**Pramel32 PRAME like 32, Mus musculus**

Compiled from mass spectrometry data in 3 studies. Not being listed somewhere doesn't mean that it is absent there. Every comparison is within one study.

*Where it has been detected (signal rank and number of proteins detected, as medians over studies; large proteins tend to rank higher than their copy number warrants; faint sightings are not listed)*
- oocytes and preimplantation embryos | rank 1400 of 2600 (1 study)
- full-grown oocytes | rank 1800 of 4200 (1 study)

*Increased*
- postnatal day 15 vs day 10 — oocytes isolated from mouse ovaries — 2× (n=6)

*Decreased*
- 4F mini-oocytes (day 21) vs in vivo fully grown oocytes — oocyte-like cells (mini-oocytes) induced in culture from mouse embryonic stem cells vs fully grown oocytes collected from ovaries of mice — quantified only in In vivo oocytes (n=3)
- 8F mini-oocytes (day 21) vs in vivo fully grown oocytes — oocyte-like cells (mini-oocytes) induced in culture from mouse embryonic stem cells vs fully grown oocytes collected from ovaries of mice — quantified only in In vivo oocytes (n=3)